Title: Zea mays Glyoxylase1 (ZEAMMB73_Zm00001d024245)

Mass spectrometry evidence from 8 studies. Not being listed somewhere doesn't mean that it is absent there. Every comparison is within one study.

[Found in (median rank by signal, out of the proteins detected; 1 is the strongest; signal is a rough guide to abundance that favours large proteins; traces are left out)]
- root  rank 80 of 1600 (2 studies, 79 to 82)
- leaf  rank 120 of 1700 (1 study)
- root (Zea mays with Herbaspirillum seropedicae)  rank 120 of 1000 (1 study)
- leaf (Zea mays with Bipolaris maydis)  rank 240 of 680 (1 study)
- embryo  rank 440 of 1400 (1 study)
- callus  rank 600 of 1400 (1 study)

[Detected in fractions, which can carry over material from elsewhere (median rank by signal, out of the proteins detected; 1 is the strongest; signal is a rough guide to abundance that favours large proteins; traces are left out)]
- root apoplast, apoplastic fluid  rank 65 of 1200 (1 study)
- leaf, depleted of abundant proteins  rank 170 of 2100 (1 study)

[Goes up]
- callus induced in culture from immature zygotic embryos of maize Tuxpeño VS-535 vs immature zygotic embryos of maize Tuxpeño VS-535; callus induced from immature embryo (one month) vs immature embryo: 1.9-fold (n=3)
- mature zygotic embryos of maize Tuxpeño VS-535 vs immature zygotic embryos of maize Tuxpeño VS-535; mature embryo vs immature embryo: 2.9-fold (n=3)
- RuBisCO-depleted leaf extracts of maize inbred B73; drought (10 days) vs well-watered, in inbred B73: 2.1-fold (n=3)

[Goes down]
- callus induced in culture from mature zygotic embryos of maize Tuxpeño VS-535 vs mature zygotic embryos of maize Tuxpeño VS-535; callus induced from mature embryo (one month) vs mature embryo: 2-fold (n=3)